## Chronic inactive lesions compared with nearby periplaque white matter in post-mortem human multiple sclerosis brains

In autopsy brains from people with chronic multiple sclerosis, demyelinated chronic inactive lesions and the adjacent periplaque white matter were laser-microdissected from the same fixed, paraffin-embedded sections. This comparison separates changes that occur within the plaque from the disease background of the surrounding tissue. Periplaque white matter still contains myelin but may carry subtler alterations.

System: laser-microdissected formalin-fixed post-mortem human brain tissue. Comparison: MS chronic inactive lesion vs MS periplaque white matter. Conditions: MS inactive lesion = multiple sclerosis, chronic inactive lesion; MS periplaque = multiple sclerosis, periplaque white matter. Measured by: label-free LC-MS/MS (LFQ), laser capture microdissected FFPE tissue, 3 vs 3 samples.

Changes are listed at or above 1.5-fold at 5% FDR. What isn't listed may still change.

Of 2209 proteins tested, 20 were higher and 47 lower in “MS inactive lesion” than in “MS periplaque”.

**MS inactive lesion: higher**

| Symbol | Name | Factor |
| --- | --- | --- |
| CAPS | Calcyphosin | 7.4× |
| COL6A2 | Collagen alpha-2(VI) chain | 7× |
| UNC13D | Protein unc-13 homolog D | 5.6× |
| COL6A1 | Collagen alpha-1(VI) chain | 5.4× |
| COL21A1 | Collagen alpha-1(XXI) chain | 5.3× |
| PGM2 | Phosphopentomutase | 5.1× |
| PPP1R9B | Neurabin-2 | 5× |
| NT5C | 5'(3')-deoxyribonucleotidase, cytosolic type | 4.7× |
| COL1A1 | Collagen alpha-1(I) chain | 4.6× |
| PYGM | Glycogen phosphorylase, muscle form | 4.1× |
| ARHGEF6 | Rho guanine nucleotide exchange factor 6 | 3.9× |
| COL1A2 | Collagen alpha-2(I) chain | 3.7× |
| PAXX | Protein PAXX | 3.7× |
| SHMT2 | Serine hydroxymethyltransferase, mitochondrial | 3.7× |
| COL6A3 | Collagen alpha-3(VI) chain | 3.1× |
| COTL1 | Coactosin-like protein | 3× |
| ABHD14B | Putative protein-lysine deacylase ABHD14B | 2.8× |
| ADH5 | Alcohol dehydrogenase class-3 | 2.5× |
| SRI | Sorcin | 2.4× |
| ESD | S-formylglutathione hydrolase | 2.4× |

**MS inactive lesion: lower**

| Gene | Description | Factor |
| --- | --- | --- |
| CARNS1 | Carnosine synthase 1 | 52× |
| CLDN11 | Claudin-11 | 47× |
| OPALIN | Opalin | 45× |
| LGI3 | Leucine-rich repeat LGI family member 3 | 32× |
| ERMN | Ermin | 24× |
| PLLP | Plasmolipin | 20× |
| MOBP | Myelin-associated oligodendrocyte basic protein | 18× |
| SIRT2 | NAD-dependent protein deacetylase sirtuin-2 | 17× |
| CNP | 2',3'-cyclic-nucleotide 3'-phosphodiesterase | 16× |
| CYB5R2 | NADH-cytochrome b5 reductase 2 | 16× |
| CDC42EP1 | Cdc42 effector protein 1 | 16× |
| HDAC11 | Histone deacetylase 11 | 15× |
| SRCIN1 | SRC kinase signaling inhibitor 1 | 15× |
| OMG | Oligodendrocyte-myelin glycoprotein | 15× |
| MOG | Myelin-oligodendrocyte glycoprotein | 13× |
| PIP4K2A | Phosphatidylinositol 5-phosphate 4-kinase type-2 alpha | 13× |
| SLC44A1 | Choline transporter-like protein 1 | 12× |
| ENPP6 | Glycerophosphocholine cholinephosphodiesterase ENPP6 | 11× |
| BIN1 | Myc box-dependent-interacting protein 1 | 11× |
| INF2 | Inverted formin-2 | 9.9× |
| PLEKHB1 | Pleckstrin homology domain-containing family B member 1 | 8.5× |
| ASPA | Aspartoacylase | 7.3× |
| SEPTIN4 | Septin-4 | 7.2× |
| ATP6V0A1 | V-type proton ATPase 116 kDa subunit a 1 | 7.1× |
| PLP1 | Myelin proteolipid protein | 7.1× |
| MBLAC2 | Acyl-coenzyme A thioesterase MBLAC2 | 6.5× |
| RHOB | Rho-related GTP-binding protein RhoB | 6.5× |
| PLCL1 | Inactive phospholipase C-like protein 1 | 6× |
| IGSF8 | Immunoglobulin superfamily member 8 | 6× |
| SLC12A2 | Solute carrier family 12 member 2 | 5.6× |
| FMNL2 | Formin-like protein 2 | 5.6× |
| TOM1 | Target of Myb1 membrane trafficking protein | 5.2× |
| SHTN1 | Shootin-1 | 5.2× |
| CD9 | CD9 antigen | 5× |
| SVIP | Small VCP/p97-interacting protein | 4.3× |
| HSPA12B | Heat shock 70 kDa protein 12B | 4.2× |
| RHOG | Rho-related GTP-binding protein RhoG | 3.9× |
| STXBP6 | Syntaxin-binding protein 6 | 3.9× |
| GNAI1 | Guanine nucleotide-binding protein G(i) subunit alpha-1 | 3.7× |
| NDRG1 | Protein NDRG1 | 3.7× |
| ADAM10 | Disintegrin and metalloproteinase domain-containing protein 10 | 3.6× |
| RTN4 | Reticulon-4 | 3.3× |
| TPPP | Tubulin polymerization-promoting protein | 3.2× |
| GNG7 | Guanine nucleotide-binding protein G(I)/G(S)/G(O) subunit gamma-7 | 3× |
| ENDOD1 | Endonuclease domain-containing 1 protein | 2.6× |
| QDPR | Dihydropteridine reductase | 2.5× |
| SEPTIN8 | Septin-8 | 2.4× |

Oligodendrocyte and myelin proteins such as carnosine synthase 1, claudin-11, opalin, ermin, MOBP, CNP and PLP1 are sharply lower inside the plaques than in the surrounding white matter, in line with demyelination. Collagens I, VI and XXI are higher in lesions, consistent with perivascular fibrosis in old plaques. Both tissues come from the same brains, so differences between individuals affect this comparison less.